Ras-related protein Rab-11A (APZ42_012229) in Daphnia magna

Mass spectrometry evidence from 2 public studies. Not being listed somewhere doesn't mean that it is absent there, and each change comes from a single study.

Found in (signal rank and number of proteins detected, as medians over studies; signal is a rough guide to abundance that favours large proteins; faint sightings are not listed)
- gut: no. 270 of 5000 (1 study)
- whole body: no. 660 of 4400 (1 study)
- whole organism: no. 530 of 2300 (1 study)